== Additional positive-mode metabolites in human prostate cancer tissue ==

Frozen prostate cancer tissue was extracted, and the aqueous fraction was measured with a targeted HILIC triple-quadrupole panel in positive ion mode. These targets centre on methionine and methyl-donor metabolism, creatine synthesis, choline derivatives and vitamins.

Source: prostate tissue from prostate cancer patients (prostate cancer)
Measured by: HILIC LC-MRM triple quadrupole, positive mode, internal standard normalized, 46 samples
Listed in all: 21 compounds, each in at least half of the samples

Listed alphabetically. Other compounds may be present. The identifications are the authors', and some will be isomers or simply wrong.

5'-Methylthioadenosine
Adenosine
Aminoadipic acid
Aspartic acid
Betaine
Betaine aldehyde
CAR 5:0
Creatine
Glycerophosphocholine
Guanidoacetic acid
Homovanillic acid
Imidazole
Indole
Methionine
N-Acetylglucosamine
Pantothenic acid
Propionylcarnitine
Riboflavin
S-Adenosylmethionine
S-Methylcysteine
Xanthine

The methionine cycle is covered by methionine, S-adenosylmethionine and 5'-methylthioadenosine. 5'-Methylthioadenosine is a by-product of polyamine synthesis. Glycerophosphocholine and betaine reflect choline turnover.